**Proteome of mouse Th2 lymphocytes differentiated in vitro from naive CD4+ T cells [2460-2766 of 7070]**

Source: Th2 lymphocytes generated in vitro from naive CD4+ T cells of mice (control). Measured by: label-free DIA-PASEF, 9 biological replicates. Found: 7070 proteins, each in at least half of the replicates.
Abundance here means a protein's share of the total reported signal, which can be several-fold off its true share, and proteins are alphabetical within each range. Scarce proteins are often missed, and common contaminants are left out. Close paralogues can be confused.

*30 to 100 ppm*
Aamp; Abcb1b; Abhd12; Ablim1; Adar; Adarb1; Add3; Adprh; Aimp2; Akna; Akr1c12; Akr1c18; Alg2; Alg5; Anapc4; Ankhd1; Ap3b2; Arf4; Arhgap18; Arhgap9; Arhgef7; Arid1b.
Arid2; Arid5a; Arl8b; Arpc5; Aspscr1; Asrgl1; Atad2b; Atp2b3; Atp6v1d; Atp6v1g1; Auh; Babam2; Bcat1; Bcl11b; Carm1; Carmil2; Casp1; Casp2; Ccdc150; Ccm2; Ccnb1; Cdipt.
Cdk5; Cdv3; Cenpc; Cers5; Cert1; Cfdp1; Chaf1a; Chlsn; Chtf18; Cisd1; Clpb; Clpx; Cltb; Cnot2; Cnot3; Cnot9; Coasy; Cope; Cops7b; Coq7; Cox20; Cpox.
Dcaf5; Dcun1d1; Ddb2; Ddx52; Dera; Dgka; Dhx16; Dip2b; Dis3l2; Dnmt3a; Dnph1; Dock5; Dyrk1a; Ehd3; Ehmt2; Eif1; Eif2ak2; Eif3m; Eif4enif1; Elp2; Elp4; Ercc4.
Eri1; Erlin1; Exoc1; Exosc4; Exosc6; Exosc9; Fads2; Fam118b; Fdxr; Fkbp8; Frmd8; Fryl; Fyn; Galns; Gata3; Gbp7; Gcc2; Gimap3; Gimap5; Gipc1; Gltp; Gmfb.
Gnl1; Gnpat; Gpaa1; Gramd4; Gripap1; Gsdmd; Gtf2e1; Gtf3c2; Gys1; Hacd3; Hcfc2; Hgs; Hibadh; Hltf; Hmga1; Hspbp1; Ikzf4; Ilkap; Imp3; Inf2; Ints5; Irf2bpl.
Kcnab1; Kgd4; Kif13b; Klc1; Kri1; Leng8; Letm1; Lig3; Lpp; Lrrc40; Malt1; Manba; Map7; Map7d1; Mapre2; Metap2; Mettl1; Mettl26; Mlkl; Mnat1; Mocs3; Mon2.
Mrpl11; Mrpl13; Mrpl27; Mrps22; Mrps30; Mrps9; Mtmr3; Mtpn; Mtx1; Myef2; Myo5a; Ncbp3; Ncoa3; Nde1; Ndufa6; Ndufb5; Ndufc2; Ndufs6; Ndufs8; Nedd1; Nedd4; Nelfe.
Nfrkb; Nisch; Nkrf; Nln; Nmt2; Nol8; Nop53; Nsa2; Nsd3; Nt5c2; Nt5dc1; Nucb2; Nudt16l1; Nup58; Nusap1; Ogfr; Ostf1; Otulin; Paf1; Papola; Pccb; Pclaf.
Pde12; Pdk3; Pdxdc1; Pecam1; Pelp1; Pik3c3; Pld3; Plgrkt; Pofut1; Pola2; Poldip2; Polr1a; Polr1b; Polr1e; Ppfia1; Ppp3cb; Ppp4r2; Ppp4r3b; Prkcb; Prmt7; Prpf38b; Psmb9.
Psmg1; Ptpn18; Pus10; Rad23a; Rassf2; Rbl1; Rbm12b1; Rbm12b2; Rbm34; Rbm5; Rcl1; Rgs1; Ric8a; Riox1; Rnf113a2; Rnf2; Rnf31; Rrs1; Sars2; Scaf4; Sec11a; Sec24d.
Sema4f; Sephs1; Setdb1; Setx; Sf3b4; Sgta; Sipa1l1; Slc25a17; Slc44a2; Slu7; Smap2; Snx12; Sp110; Spata5; Spen; Sptlc2; Srsf11; Stat2; Suox; Tdp1; Tex264; Thada.
Thoc1; Tiam1; Timeless; Tm9sf1; Tmf1; Tmsb10; Tomm70; Topbp1; Tpd52l2; Tra2a; Tsc22d4; Ttc1; Tut4; Tut7; Txnrd2; Uap1l1; Ube2q1; Ube2z; Ubfd1; Ubl5b; Upf2; Uqcrq.
Use1; Usp19; Usp3; Utp11; Utp4; Vbp1; Vma22; Vps11; Vti1b; Washc5; Wdr18; Wdr26; Wdr75; Wdr91; Wrnip1; Xpo6; Zc3hc1; Zfp326; Zmym4; Zmynd8; Znf593.